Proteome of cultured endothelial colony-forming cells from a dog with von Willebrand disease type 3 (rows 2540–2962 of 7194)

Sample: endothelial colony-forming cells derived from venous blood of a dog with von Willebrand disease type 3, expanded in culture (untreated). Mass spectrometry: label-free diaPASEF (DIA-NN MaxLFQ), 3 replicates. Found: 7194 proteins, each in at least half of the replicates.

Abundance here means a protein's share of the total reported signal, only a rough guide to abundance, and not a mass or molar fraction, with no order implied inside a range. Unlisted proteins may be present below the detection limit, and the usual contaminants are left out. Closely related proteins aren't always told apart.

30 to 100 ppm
gene_name	protein_id	description
A0A8C0MJV1	A0A8C0MJV1	protein-tyrosine-phosphatase
A0A8C0NGJ2	A0A8C0NGJ2	Filamin-binding LIM protein 1
A0A8C0NLD4	A0A8C0NLD4	SH3 and multiple ankyrin repeat domains protein 3
A0A8C0NQL1	A0A8C0NQL1	Polypeptide N-acetylgalactosaminyltransferase
A0A8C0P044	A0A8C0P044	Caspase-3
A0A8C0PX68	A0A8C0PX68	Ig-like domain-containing protein
A0A8C0QE41	A0A8C0QE41	Dual specificity mitogen-activated protein kinase kinase 2
A0A8C0QIM4	A0A8C0QIM4	ADP-ribosylation factor-like protein 15
A0A8C0RAM1	A0A8C0RAM1	VCP nuclear cofactor family member 1
A0A8C0RQH2	A0A8C0RQH2	CTHRC1 C-terminal domain-containing protein
A0A8C0SD53	A0A8C0SD53	Serpin domain-containing protein
A0A8C0T5E4	A0A8C0T5E4	Mitochondrial disaggregase
A0A8C0Z1R9	A0A8C0Z1R9	Inactive tyrosine-protein kinase PEAK1
AARS2	A0A8C0RFD2	Alanine--tRNA ligase
ABCB8	A0A8C0PBS4	Mitochondrial potassium channel ATP-binding subunit
ABRAXAS2	A0A8I3PLR3	Abraxas 2, BRISC complex subunit
ACAD9	A0A8I3S4X5	Complex I assembly factor ACAD9, mitochondrial
ACP6	A0A8I3NPG1	Lysophosphatidic acid phosphatase type 6
ACTR1B	A0A8C0RLZ0	Beta-centractin
ADAM10	A0A8C0TYF2	Disintegrin and metalloproteinase domain-containing protein 10
ADSL	A0A8I3P3A3	Adenylosuccinate lyase
AFDN	A0A8C0MJS9	Afadin
AGFG1	A0A8C0P867	Arf-GAP domain and FG repeat-containing protein 1
AGK	A0A8C0MKV6	Acylglycerol kinase, mitochondrial
AKT1S1	A0A8P0TRX1	AKT1 substrate 1
ALDH16A1	A0A8I3PHN8	Aldehyde dehydrogenase 16 family member A1
ANKRD29	A0A8C0NZ31	NPC intracellular cholesterol transporter 1
ANKRD40	A0A8C0TZW5	Ankyrin repeat domain 40
ANKS1A	A0A8C0SJN6	Ankyrin repeat and SAM domain-containing protein 1A
ANO6	A0A8C0PIR2	Anoctamin
AP3D1	A0A8C0N0J0	AP-3 complex subunit delta-1
APBB3	A0A8C0MFM4	Steroid receptor RNA activator 1
APRT	A0A8C0S3M2	Adenine phosphoribosyltransferase
ARFGAP3	A0A8I3NUI5	ADP-ribosylation factor GTPase-activating protein 3
ARFRP1	A0A8C0PEA3	ADP-ribosylation factor-related protein 1
ARHGEF12	A0A8P0PCJ9	Rho guanine nucleotide exchange factor 12
ARIH1	A0A8C0SVQ9	E3 ubiquitin-protein ligase ARIH1
ATAD1	A0A8C0TRI3	Outer mitochondrial transmembrane helix translocase
ATG4B	A0A8C0PRI8	Cysteine protease
ATP2C1	A0A8C0MCH7	Calcium-transporting ATPase
ATP6V1F	A0A8C0PFQ2	V-type proton ATPase subunit F
ATP6V1H	A0A8C0RPZ2	V-type proton ATPase subunit H
ATXN1	A0A8I3S8P0	Ataxin 1
BAG5	A0A8C0SEU7	BAG family molecular chaperone regulator 5
BAK1	A0A8C0QRG0	Bcl-2 homologous antagonist/killer
BBS7	A0A8C0M9A1	Bardet-Biedl syndrome 7
BCAR1	A0A8C0M4K0	Breast cancer anti-estrogen resistance protein 1
BCL7B	A0A8I3MVA6	Transducin beta like 2
BET1	A0A8C0SAE2	BET1 homolog
BMP2K	A0A8I3P813	AP2-associated protein kinase 1
BPTF	A0A8P0T8L6	Bromodomain PHD finger transcription factor
BRD4	A0A8P0TL26	Bromodomain-containing protein 2
BRIX1	A0A8I3MXB4	Ribosome biogenesis protein BRX1 homolog
BROX	A0A8C0P412	BRO1 domain-containing protein BROX
C17orf49	A0A8C0QCC8	BPTF-associated chromatin complex component 1
C2CD5	A0A8C0NZG6	C2 domain-containing protein 5
CASP9	A0A8C0NET6	Caspase-9
CCDC56	A0A8C0T9Q4	Cytochrome c oxidase assembly factor 3
CD151	A0A8C0TFP6	Tetraspanin
CD200	A0A8C0TJR5	CD200 molecule
CD58	A0A8P0SER4	CD58 molecule
CDK16	A0A8I3Q3W2	Ubiquitin carboxyl-terminal hydrolase
CEACAM1	A0A8I3MAY8	CEA cell adhesion molecule 1
CENPV	A0A8P0SLX2	Centromere protein V
CEP250	A0A8P0SUT5	Centrosomal protein 250
CEP97	A0A8C0MG79	Centrosomal protein of 97 kDa
CEPT1	A0A8C0NIC9	Choline/ethanolaminephosphotransferase 1
CERS4	A0A8I3Q3U3	sphingosine N-acyltransferase
CFAP20	A0A8C0S0Y4	Cilia and flagella associated protein 20
CHAMP1	A0A8I3Q2Y1	Chromosome alignment-maintaining phosphoprotein 1
CHD3	A0A8C0NUF6	Chromodomain helicase DNA binding protein 3
CHD9	A0A8C0MMR5	Chromodomain helicase DNA binding protein 9
CHMP1A	A0A8C0TP69	Charged multivesicular body protein 1A
CIAPIN1	A0A8P0NB25	Anamorsin
CISD2	A0A8C0TPD3	CDGSH iron-sulfur domain-containing protein 2
CLASP2	A0A8C0PHG0	CLIP-associating protein 1
CLDN5	A0A8C0PD96	Claudin
CLIP1	A0A8C0TRG0	CAP-Gly domain containing linker protein 1
CLN5	A0A8C0MQV0	Bis(monoacylglycero)phosphate synthase CLN5
CMAS	A0A8I3NVQ5	N-acylneuraminate cytidylyltransferase
CMTM6	A0A8C0T010	CKLF like MARVEL transmembrane domain containing 6
CNOT9	A0A8C0TPY0	CCR4-NOT transcription complex subunit 9
COASY	A0A8C0S0E5	Bifunctional coenzyme A synthase
COG3	A0A8C0YZF2	Conserved oligomeric Golgi complex subunit 3
COG4	A0A8C0REW2	Conserved oligomeric Golgi complex subunit 4
COMMD9	A0A8C0M4U4	COMM domain containing 9
CORO7	A0A8C0M9N4	Coronin
COX7A1	A0A8C0T184	Cytochrome c oxidase subunit 7A1, mitochondrial
CP	A0A8I3PMF7	Ceruloplasmin
CPSF3	A0A8C0RCL1	Cleavage and polyadenylation specificity factor subunit 3
CRYBG1	A0A8I3N4G4	Crystallin beta-gamma domain containing 1
CSGALNACT1	A0A8C0STQ5	Hexosyltransferase
CSNK2A2	A0A8C0M6H8	Casein kinase II subunit alpha
CSTF1	A0A8C0PJK5	Cleavage stimulation factor subunit 1
CSTF3	A0A8C0Z207	Cleavage stimulation factor subunit 3
CTTNBP2NL	A0A8C0SJK6	CTTNBP2 N-terminal like
CUL2	A0A8C0MM23	Cullin-2
CYFIP2	A0A8C0MUR6	Cytoplasmic FMR1-interacting protein
CYTH1	A0A8C0Q9K8	Cytohesin 1
DAG1	A0A8C0Z1R1	Dystroglycan 1
DAPK3	A0A8C0MCW0	non-specific serine/threonine protein kinase
DCTD	A0A8C0N4U4	Deoxycytidylate deaminase
DCUN1D3	A0A8C0LSM4	DCN1-like protein
DCXR	A0A8C0NLD8	L-xylulose reductase
DDI2	A0A8C0RJD5	DNA damage inducible 1 homolog 2
DDX42	A0A8C0SWV4	ATP-dependent RNA helicase DDX42
DDX59	A0A8C0PAE5	Probable ATP-dependent RNA helicase DDX59
DECR1	A0A8C0PCW0	2,4-dienoyl-CoA reductase [(3E)-enoyl-CoA-producing], mitochondrial
DENND4C	A0A8I3NNH6	DENN domain containing 4C
DFFA	A0A8C0QMB2	DNA fragmentation factor subunit alpha
DGCR8	A0A8C0RNM6	Microprocessor complex subunit DGCR8
DIAPH1	A0A8C0M2C3	Protein diaphanous homolog 1
DLG1	A0A8C0P7S9	Disks large homolog 1
DNAJB1	A0A8C0PGB1	DnaJ heat shock protein family (Hsp40) member B1
DNAJB14	A0A8C0RQR0	DnaJ homolog subfamily B member 14
DNASE2	A0A8C0TKS7	Deoxyribonuclease-2-alpha
DNMT1	A0A8C0RQ92	DNA (cytosine-5)-methyltransferase
DOHH	A0A8C0RE17	Deoxyhypusine hydroxylase
DPH7	A0A8I3PEL1	Diphthine methyltransferase
DRAP1	A0A8C0SS04	Dr1-associated corepressor
DUSP3	A0A8C0M641	Dual specificity protein phosphatase
DUT	A0A8C0MTI1	Deoxyuridine 5'-triphosphate nucleotidohydrolase
DYNLT1	A0A8C0NCN5	Dynein light chain Tctex-type 1
ECI1	A0A8I3MN34	Enoyl-CoA delta isomerase 1
EDEM2	A0A8C0P101	alpha-1,2-Mannosidase
EFL1	A0A8P0P916	Elongation factor-like GTPase 1
EHD3	A0A8C0SE95	EH domain containing 3
EHHADH	A0A8C0Z6V0	Peroxisomal bifunctional enzyme
EIF2AK3	A0A8C0SMV4	Eukaryotic translation initiation factor 2-alpha kinase 3
EIF2B5	A0A8C0N2D6	Translation initiation factor eIF2B subunit epsilon
EIPR1	A0A8C0NV24	EARP and GARP complex-interacting protein 1
ELF2	A0A8C0N233	E74 like ETS transcription factor 2
EMC8	A0A8I3MPT8	ER membrane protein complex subunit 8
ENAH	A0A8P0P0Z0	Protein enabled homolog
ENY2	A0A8C0S1V9	Transcription and mRNA export factor ENY2
EOGT	A0A8C0N0B3	EGF domain-specific O-linked N-acetylglucosamine transferase
EPS8	A0A8P0STP5	Epidermal growth factor receptor kinase substrate 8
ERMP1	A0A8P0TFZ8	Endoplasmic reticulum metallopeptidase 1
EXOC1	A0A8C0NWK2	Exocyst complex component 1
EXOC3L1	A0A8I3N2C1	Exocyst complex component 3-like protein
EXOC7	A0A8C0M400	Exocyst complex component 7
EXOSC3	A0A8C0MDE6	Exosome complex component RRP40
FAM136A	A0A8C0NYZ0	Protein FAM136A
FAM151B	A0A8I3RUD7	Family with sequence similarity 151 member B
FBLN1	A0A8C0MG04	Fibulin-1
FEN1	A0A8C0TEX7	Flap endonuclease 1
FILIP1L	A0A8C0NYQ4	Filamin A interacting protein 1 like
FIP1L1	A0A8C0NLE2	Pre-mRNA 3'-end-processing factor FIP1
FOCAD	A0A8C0MAT8	Focadhesin
FTO	A0A8I3MHQ3	Alpha-ketoglutarate-dependent dioxygenase FTO
G3BP2	A0A8C0NK01	Ras GTPase-activating protein-binding protein 2
GABARAPL1	A0A8I3PUK9	GABA type A receptor associated protein like 1
GALE	A0A8C0LY40	UDP-glucose 4-epimerase
GARRE1	A0A8C0Q3J4	Granule associated Rac and RHOG effector 1
GATAD2A	A0A8I3NTF9	GATA zinc finger domain containing 2A
GEMIN5	A0A8C0N1W9	Gem-associated protein 5
GFPT1	A0A8C0P7P8	Glutamine--fructose-6-phosphate aminotransferase [isomerizing] 1
GGA3	A0A8C0PXN0	Golgi associated, gamma adaptin ear containing, ARF binding protein 3
GNAI1	A0A8I3S583	Guanine nucleotide-binding protein G(i) subunit alpha-1
GOLGA2	A0A8C0SKX5	Golgin A2
GOLGA4	A0A8C0SS13	Golgin A4
GOSR2	A0A8C0MU29	Golgi SNAP receptor complex member 2
GPCPD1	A0A8C0QMC7	Glycerophosphocholine phosphodiesterase GPCPD1
GPX8	A0A8C0MGU0	Glutathione peroxidase
GRHPR	A0A8C0SSA6	Glyoxylate reductase/hydroxypyruvate reductase
GRPEL1	A0A8C0RW25	GrpE protein homolog
GTF2A1	A0A8C0M468	Ral transcription factor IIA subunit 1
HIBADH	A0A8C0S5K4	3-hydroxyisobutyrate dehydrogenase
HID1	A0A8I3NZC9	HID1 domain containing
HSPB8	A0A8I3PXI8	Heat shock protein beta-8
IGF1R	A0A8C0M1U9	Tyrosine-protein kinase receptor
INPP1	A0A8C0SJI1	inositol-1,4-bisphosphate 1-phosphatase
INPP5D	A0A8I3PAP4	phosphatidylinositol-3,4,5-trisphosphate 5-phosphatase
INTS1	A0A8C0MBX4	Integrator complex subunit 1
INTS3	A0A8I3MM35	Integrator complex subunit 3
IPO8	A0A8I3P3B2	Importin 8
ISOC1	A0A8C0P851	Isochorismatase domain-containing protein 1
ITGB5	A0A8C0RMW5	Integrin beta
ITSN2	A0A8C0NRR0	Intersectin 2
JAGN1	A0A8C0TN08	Protein jagunal homolog 1
JAK1	A0A8C0MB55	Tyrosine-protein kinase
JUN	A0A8C0Z0Z1	Transcription factor Jun
KDSR	A0A8C0NAM1	3-ketodihydrosphingosine reductase
KIF2A	A0A8C0Q031	Kinesin-like protein
L3MBTL3	A0A8C0MBY3	L3MBTL histone methyl-lysine binding protein 3
LACTB	A0A8I3PC13	Serine beta-lactamase-like protein LACTB, mitochondrial
LAMC2	A0A8C0PVQ0	Laminin subunit gamma 2
LEMD2	A0A8I3PWA7	LEM domain-containing protein 2
LNPK	A0A8C0SUQ6	Endoplasmic reticulum junction formation protein lunapark
LOC102152612	A0A8C0Q9N4	Prefoldin subunit 1
LOC102154486	A0A8C0MR55	Ubiquitin conjugation factor E4
LOC119875938	A0A8P0N3M4	Retinoic acid early-inducible protein 1 domain-containing protein
LOC119875993	A0A8C0PQM0	MARCKS-related protein
LOC119877369	A0A8C0QN20	ATP-dependent RNA helicase
LOC119877704	A0A8C0MRK4	Gamma-tubulin complex component
LOC484356	A0A8C0S8U1	Friend virus susceptibility 1
LOC611187	A0A8C0Z285	ATPase PAAT
LRPAP1	A0A8C0M262	LDL receptor related protein associated protein 1
LRRC40	A0A8C0NEV2	Leucine-rich repeat-containing protein 40
LRRC47	A0A8I3S4G6	Leucine rich repeat containing 47
LRRFIP2	A0A8C0SMN3	Leucine-rich repeat flightless-interacting protein 2
LSM12	A0A8C0SZN9	LSM12 homolog
LUC7L3	A0A8C0NHI7	Luc7-like protein
Madh3	A0A8C0N781	Mothers against decapentaplegic homolog
MAGI1	A0A8C0SIB3	Membrane-associated guanylate kinase, WW and PDZ domain-containing protein 1
MAGOHB	A0A8C0SE21	Mago homolog B, exon junction complex subunit
MAPK13	A0A8C0SYM9	Mitogen-activated protein kinase 14
MAPK9	A0A8C0MNK5	Stress-activated protein kinase JNK
MARK2	A0A8C0N3L8	Serine/threonine-protein kinase MARK2
MARK3	A0A8C0LW23	MAP/microtubule affinity-regulating kinase 3
MAVS	A0A8C0RRB2	Mitochondrial antiviral-signaling protein
MCM6	A0A8C0NN33	DNA replication licensing factor MCM6
MFAP1	A0A8C0Z325	Microfibril associated protein 1
MIA2	A0A8I3N6F8	MIA SH3 domain ER export factor 2
MICAL1	A0A8C0SD66	[F-actin]-monooxygenase MICAL1
MIF4GD	A0A8I3PW45	MIF4G domain-containing protein
MMS19	A0A8I3Q3W9	MMS19 nucleotide excision repair protein
MOB2	A0A8C0NXN8	MOB kinase activator 2
MRPL51	A0A8C0T8Q3	Large ribosomal subunit protein mL51
MRPS11	A0A8C0M7N3	Small ribosomal subunit protein uS11m
MRPS7	A0A8C0M861	Small ribosomal subunit protein uS7m
MTA1	A0A8C0M8Z4	Metastasis associated 1
MTDH	A0A8C0TH91	Metadherin
MTHFD1L	A0A8C0NCX4	Monofunctional C1-tetrahydrofolate synthase, mitochondrial
MTMR10	A0A8C0T5R0	Myotubularin-related protein 10
MZT1	A0A8C0RHU5	Mitotic spindle organizing protein 1
NAALADL2	A0A8C0SSP3	N-acetylated alpha-linked acidic dipeptidase like 2
NAGLU	A0A8C0LZD2	Alpha-N-acetylglucosaminidase
NAPG	A0A8C0MDB0	Gamma-soluble NSF attachment protein
NCBP1	A0A8C0M763	Nuclear cap-binding protein subunit 1
NCBP3	A0A8C0MSZ4	Nuclear cap-binding protein subunit 3
NCK1	A0A8C0TTD9	Cytoplasmic protein
NDRG3	A0A8P0NB01	NDRG family member 3
NDUFB11	A0A8C0SUT5	NADH dehydrogenase [ubiquinone] 1 beta subcomplex subunit 11, mitochondrial
NDUFB6	A0A8C0Q7R4	NADH dehydrogenase [ubiquinone] 1 beta subcomplex subunit 6
NELFCD	A0A8C0NVS8	Negative elongation factor complex member C/D
NFIB	A0A8C0STM3	Nuclear factor 1
NHERF2	A0A8C0LVM1	Na(+)/H(+) exchange regulatory cofactor NHE-RF
NHSL3	A0A8C0NEL8	KIAA1522
NID2	A0A8C0MC11	Nidogen-2
NOC2L	A0A8C0RVQ9	NOC2 like nucleolar associated transcriptional repressor
NOP9	A0A8C0Q8U1	NOP9 nucleolar protein
NRM	A0A8C0REE3	Nurim
NT5C3A	A0A8C0N0C8	5'-nucleotidase, cytosolic IIIA
NT5DC2	A0A8C0MGD9	5'-nucleotidase domain containing 2
NUB1	A0A8C0QI65	NEDD8 ultimate buster 1
NUDCD2	A0A8C0PUQ0	NudC domain-containing protein 2
NUP160	A0A8I3PAE6	Nucleoporin 160
NUP35	A0A8C0TNM0	Nucleoporin NUP35
NUP58	A0A8C0TN48	Nucleoporin 58
ODR4	A0A8C0RY52	Protein odr-4 homolog
OPTN	A0A8I3MA34	Optineurin
OSGEP	A0A8C0MNM4	N(6)-L-threonylcarbamoyladenine synthase
OTUD5	A0A8C0S6Q0	OTU domain-containing protein 5
OXCT1	A0A8C0M6C9	Succinyl-CoA:3-ketoacid-coenzyme A transferase
P2RX4	A0A8C0PER1	P2X purinoceptor
PARP9	A0A8I3PFL1	Poly(ADP-ribose) polymerase family member 9
PATL1	A0A8I3S2D6	Protein PAT1 homolog 1
PAWR	A0A8I3N4Q4	Pro-apoptotic WT1 regulator
PBX2	A0A8C0T2Z3	PBX homeobox 2
PCIF1	A0A8C0QDX0	mRNA (2'-O-methyladenosine-N(6)-)-methyltransferase
PCK2	A0A8I3RTJ7	Phosphoenolpyruvate carboxykinase
PCYT1A	A0A8C0P1R7	choline-phosphate cytidylyltransferase
PDCL3	A0A8C0P4H8	Phosducin-like protein 3
PDPR	A0A8I3MVQ3	Pyruvate dehydrogenase phosphatase regulatory subunit, mitochondrial
PEX5	A0A8C0P610	Peroxisomal targeting signal 1 receptor
PFKM	A0A8C0PNV3	ATP-dependent 6-phosphofructokinase
PGP	A0A8C0LW98	Glycerol-3-phosphate phosphatase
PHF14	A0A8C0NKK5	PHD finger protein 14
PHF5A	A0A8C0P813	PHD finger protein 5A
PHLPP2	A0A8I3MZR3	PH domain leucine-rich repeat-containing protein phosphatase 2
PHPT1	A0A8C0SLX4	14 kDa phosphohistidine phosphatase
PIGS	A0A8C0TB26	Phosphatidylinositol glycan anchor biosynthesis class S
PIP5K1A	A0A8C0YXC3	Phosphatidylinositol-4-phosphate 5-kinase type 1 alpha
PLCB3	A0A8C0MXB8	1-phosphatidylinositol 4,5-bisphosphate phosphodiesterase
PLIN2	A0A8C0MN49	Perilipin
PLPBP	A0A8C0SFM2	Pyridoxal phosphate homeostasis protein
PLPP1	A0A8C0MV28	Phospholipid phosphatase 1
PLPP6	A0A8C0RHF7	Polyisoprenoid diphosphate/phosphate phosphohydrolase PLPP6
PMPCB	A0A8C0SQP4	Mitochondrial-processing peptidase subunit beta
PNN	A0A8C0PSY7	Pinin
POLR2C	A0A8C0S8L6	DNA-directed RNA polymerase II subunit RPB3
POLR3A	A0A8I3NTW1	DNA-directed RNA polymerase subunit
PPAN	A0A8C0P0X4	Peter pan homolog
PPAT	A0A8C0P4I5	Amidophosphoribosyltransferase
PPIG	A0A8C0MP86	peptidylprolyl isomerase
PPIL1	A0A8I3NEJ5	Peptidyl-prolyl cis-trans isomerase
PPIL2	A0A8C0TKB6	RING-type E3 ubiquitin-protein ligase PPIL2
PPP1R9B	A0A8I3NG50	Protein phosphatase 1 regulatory subunit 9B
PPP2R5A	A0A8C0MPY2	Serine/threonine-protein phosphatase 2A 56 kDa regulatory subunit
PPP4C	A0A8C0SWJ4	Serine/threonine-protein phosphatase
PPP4R1	A0A8C0MB25	Serine/threonine-protein phosphatase 4 regulatory subunit 1
PRKAB1	A0A8C0Z144	5'-AMP-activated protein kinase subunit beta-1
PRPF31	A0A8C0M5W5	U4/U6 small nuclear ribonucleoprotein Prp31
PRPS2	A0A8C0RG12	Ribose-phosphate pyrophosphokinase 2
PSIP1	A0A8C0MT06	PC4 and SFRS1-interacting protein
PSME2	A0A8C0PY46	Proteasome activator complex subunit 2
PSMF1	A0A8C0MQ36	Proteasome inhibitor PI31 subunit
PTK2B	A0A8C0P9E2	Protein-tyrosine kinase 2-beta
PUM3	A0A8C0MZS3	Pumilio homolog 3
PYCR3	A0A8I3RZ20	Pyrroline-5-carboxylate reductase
QDPR	A0A8C0M2X0	Dihydropteridine reductase
QRICH1	A0A8C0NN52	Glutamine rich 1
RAB23	A0A8C0MH01	Ras-related protein Rab-23
RAB24	A0A8C0SQV3	Ras-related protein Rab-24
RAB3GAP2	A0A8C0PAL5	RAB3 GTPase activating non-catalytic protein subunit 2
RABGGTB	A0A8C0PLD4	Geranylgeranyl transferase type-2 subunit beta
RAE1	A0A8C0PMX3	Rae1 protein homolog
RAI1	A0A8C0LWX2	Retinoic acid induced 1
RANBP3	A0A8C0P3J5	Ran-binding protein 3
RAP1GDS1	A0A8I3PH84	Rap1 GTPase-GDP dissociation stimulator 1
RAPH1	A0A8C0TRK9	Ras association (RalGDS/AF-6) and pleckstrin homology domains 1
RASA1	A0A8C0MKC1	Ras GTPase-activating protein 1
RASSF2	A0A8C0S1F7	Ras association domain family member 2
RBM12	A0A8C0PDJ4	RNA-binding protein 12
RHOT2	A0A8C0PYY2	Mitochondrial Rho GTPase
RILPL1	A0A8C0TKB4	RILP-like protein 1
RMDN3	A0A8C0Z794	Regulator of microtubule dynamics protein 3
RNF113A	A0A8C0PEQ3	Ring finger protein 113A
RNF114	A0A8C0PL13	E3 ubiquitin-protein ligase RNF114
RNMT	A0A8C0SFE4	mRNA cap guanine-N(7) methyltransferase
RPA3	A0A8C0SS84	Replication protein A 14 kDa subunit
RPE	A0A8C0NAZ8	Ribulose-phosphate 3-epimerase
RPF2	A0A8C0QN12	Ribosome production factor 2 homolog
RPRD2	A0A8C0MB79	Regulation of nuclear pre-mRNA domain-containing protein 2
RRAGC	A0A8I3QAP4	Ras-related GTP-binding protein
RREB1	A0A8I3NQ38	Ras responsive element binding protein 1
RRP8	A0A8P0N995	Ribosomal RNA-processing protein 8
RSF1	A0A8C0P654	Remodeling and spacing factor 1
SASH1	A0A8I3P8I4	SAM and SH3 domain-containing protein 1
SCAMP1	A0A8C0PNV9	Secretory carrier-associated membrane protein
SCRIB	A0A8C0PBA3	Protein scribble homolog
SDF4	A0A8I3PU05	45 kDa calcium-binding protein
SEC24A	A0A8C0QG40	SEC24 homolog A, COPII coat complex component
SECISBP2L	A0A8C0Z1T6	SECIS binding protein 2 like
SETD1A	A0A8C0M688	[histone H3]-lysine(4) N-methyltransferase
SF3B5	A0A8C0NX02	Splicing factor 3B subunit 5
SH2D3C	A0A8C0MWH8	SH2 domain containing 3C
SH3KBP1	A0A8I3Q4N7	SH3 domain-containing kinase-binding protein 1
SH3PXD2B	A0A8C0PKX7	SH3 and PX domain-containing protein 2B
SLTM	A0A8C0TWJ5	SAFB-like transcription modulator
SMAP1	A0A8C0QG44	Small ArfGAP 1
SMARCD2	A0A8C0SXK6	SWI/SNF related BAF chromatin remodeling complex subunit D2
SMOC1	A0A8C0PHD7	SPARC related modular calcium binding 1
SMURF2	A0A8C0T8J5	E3 ubiquitin-protein ligase
SNRNP40	A0A8C0P6H0	U5 small nuclear ribonucleoprotein 40 kDa protein
SNW1	A0A8C0ME19	SNW domain-containing protein 1
SPC25	A0A8C0TTI7	Kinetochore protein SPC25
SPECC1L	A0A8C0T1F7	Cytospin-A
SPEN	A0A8C0N1H2	Msx2-interacting protein
SPTLC1	A0A8C0MMP0	Serine palmitoyltransferase 1
SPX	A0A8C0TRX4	Golgi transport 1B
SREK1	A0A8C0RBA8	Splicing regulatory glutamine/lysine-rich protein 1
SRP19	A0A8C0NFD3	Signal recognition particle 19 kDa protein
SRP68	A0A8C0LWP4	Signal recognition particle subunit SRP68
SRPX2	A0A8C0SMP4	Sushi repeat-containing protein SRPX2
STAT5B	A0A8C0S0Y3	Signal transducer and activator of transcription
STIM2	A0A8C0M2G6	Stromal interaction molecule 2
STK25	A0A8C0PFL6	non-specific serine/threonine protein kinase
STRN3	A0A8C0N6A8	Striatin-3
STX6	A0A8C0PVR0	Syntaxin 6
SUCLA2	A0A8C0YXR2	Succinate--CoA ligase
SUMF1	A0A8C0NBT1	Formylglycine-generating enzyme
SUN1	A0A8P0SFZ3	Sad1 and UNC84 domain containing 1
SYMPK	A0A8C0QDN0	Symplekin
TAOK2	A0A8C0M0E2	Serine/threonine-protein kinase TAO2
TASOR	A0A8C0PEZ4	Transcription activation suppressor
TBC1D22A	A0A8C0RG13	TBC1 domain family member 22A
TBC1D4	A0A8C0MST8	TBC1 domain family member 4
TBCK	A0A8C0PVG3	TBC1 domain containing kinase
TCERG1	A0A8I3PGS6	Transcription elongation regulator 1
TEK	A0A8C0MPR3	Angiopoietin-1 receptor
THOC2	A0A8C0SXD5	THO complex subunit 2
THOC3	A0A8C0M3J0	THO complex subunit 3
TIMM44	A0A8C0NHF8	Mitochondrial import inner membrane translocase subunit TIM44
TIMM8A	A0A8C0MNZ8	Mitochondrial import inner membrane translocase subunit
TKFC	A0A8C0Q8D4	Triokinase/FMN cyclase
TMA7	A0A8C0TQE0	Translation machinery associated 7 homolog
TMEM120A	A0A8C0SK42	Transmembrane protein 120A
TMEM165	A0A8I3NM24	Transmembrane protein 165
TMEM167A	A0A8C0MMF9	Protein kish
TMOD1	A0A8C0SWT1	Tropomodulin 1
TNS2	A0A8I3PH17	Tensin-2
TPP2	A0A8C0MFS3	Tripeptidyl-peptidase 2
TRA2A	A0A8C0M9S0	Transformer-2 protein homolog alpha
TRAPPC1	A0A8C0RZV3	Trafficking protein particle complex subunit
TRAPPC8	A0A8C0LVS8	Trafficking protein particle complex subunit 8
TRIP10	A0A8C0TLT6	Thyroid hormone receptor interactor 10
TRPC4AP	A0A8C0PH97	Transient receptor potential cation channel subfamily C member 4 associated protein
TSC22D3	A0A8C0TKS8	TSC22 domain family protein 3
TSEN54	A0A8C0RC07	tRNA splicing endonuclease subunit 54
TSG101	A0A8C0PA96	Tumor susceptibility 101
TTC28	A0A8C0TXB7	Tetratricopeptide repeat protein 28
TTC33	A0A8C0YY53	Tetratricopeptide repeat domain 33
UBA3	A0A8C0MSD2	NEDD8-activating enzyme E1 catalytic subunit
UBA5	A0A8C0Z441	Ubiquitin-like modifier-activating enzyme 5
UBE2E2	A0A8C0PEW0	E2 ubiquitin-conjugating enzyme
UBE2R2	A0A8C0MHX1	E2 ubiquitin-conjugating enzyme
UBQLN2	A0A8C0N9G5	Ubiquilin 2
UGDH	A0A8C0MED8	UDP-glucose 6-dehydrogenase
UMPS	A0A8C0Z612	Uridine 5'-monophosphate synthase
URB2	A0A8I3MH37	URB2 ribosome biosis homolog
USP7	A0A8C0Q4X8	Ubiquitin carboxyl-terminal hydrolase 7
VMA21	A0A8C0SL72	Vacuolar ATPase assembly factor VMA21
VPS18	A0A8C0P7C4	Vacuolar protein sorting-associated protein 18 homolog
VPS25	A0A8C0LUY1	Vacuolar protein-sorting-associated protein 25
VPS26C	A0A8C0T9X7	Vacuolar protein sorting-associated protein 26C
VPS28	A0A8C0TAV5	Vacuolar protein sorting-associated protein 28 homolog
VPS39	A0A8C0NXL2	VPS39 subunit of HOPS complex
VPS45	A0A8C0YSS2	Vacuolar protein sorting-associated protein 45
WASF2	A0A8C0MY55	Wiskott-Aldrich syndrome protein family member
WASL	A0A8C0M4U7	Actin nucleation-promoting factor WASL
WBP2	A0A8C0LU25	WW domain binding protein 2
XPC	A0A8C0SX48	p125
XRN2	A0A8C0P792	5'-3' exoribonuclease
YTHDC2	A0A8C0SAP7	3'-5' RNA helicase YTHDC2
YTHDF3	A0A8C0NEL1	YTH domain-containing family protein
ZBTB21	A0A8I3Q387	Zinc finger and BTB domain containing 21
ZBTB8OS	A0A8C0T9K6	Protein archease
ZMPSTE24	A0A8C0P0T9	CAAX prenyl protease
ZNF706	A0A8C0NS01	Zinc finger protein 706
ZNFX1	A0A8I3PIU1	NFX1-type zinc finger-containing protein 1
ZPR1	A0A8C0MHI6	Zinc finger protein ZPR1